SAOUHSC_02139 (Pyrazinamidase/nicotinamidase, putative), Staphylococcus aureus

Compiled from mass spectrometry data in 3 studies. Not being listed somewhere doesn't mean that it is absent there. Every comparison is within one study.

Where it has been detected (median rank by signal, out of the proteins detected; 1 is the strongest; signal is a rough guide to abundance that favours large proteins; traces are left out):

* cultured cells	no. 1000 of 1500 (2 studies, 900 to 1100)

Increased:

* 3.13 µM I16 vs DMSO, exponential phase, in Staphylococcus aureus NCTC 8325 cultures in exponential growth phase: 2.2× (n=3)

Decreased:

* stp deletion vs wild type, in Staphylococcus aureus cultures exposed to acidic DMEM: 2.5× (n=4)